**RNA polymerase II subunit D (POLR2D), Gallus gallus**

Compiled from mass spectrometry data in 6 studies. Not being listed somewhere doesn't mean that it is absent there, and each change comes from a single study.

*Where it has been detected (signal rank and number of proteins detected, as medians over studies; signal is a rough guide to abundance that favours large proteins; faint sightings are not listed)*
midbrain; #2300 of 5800 (1 study)
DT40 cells; #2700 of 5100 (2 studies)
liver; #2900 of 5300 (1 study)
brain; #3600 of 6300 (1 study)

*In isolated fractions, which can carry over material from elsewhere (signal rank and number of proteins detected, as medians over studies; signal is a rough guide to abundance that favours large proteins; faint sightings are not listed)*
DT40 cells, chromatin; #860 of 4200 (1 study)

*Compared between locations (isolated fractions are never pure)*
Gallus gallus embryo cells; migrasomes (collagen) vs cell body: 1.8x lower (n=3)
Gallus gallus embryo cells; migrasomes (trypsin) vs cell body: 2.2x lower (n=2)